== A0A8D0N618 (Ig-like domain-containing protein) in Sus scrofa ==

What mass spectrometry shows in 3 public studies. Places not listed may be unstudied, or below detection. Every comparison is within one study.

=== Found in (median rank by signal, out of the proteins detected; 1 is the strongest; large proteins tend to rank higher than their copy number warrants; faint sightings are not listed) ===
- vocal fold; #160 of 1600 (1 study)
- small intestine submucosa; #140 of 1300 (1 study)
- heart; #300 of 1400 (1 study)

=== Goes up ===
- backfat of Ningxiang barrow pigs; 240 days vs 60 days of age: 4.2-fold (n=3)
- backfat of Ningxiang barrow pigs; 360 days vs 60 days of age: 2.7-fold (n=3)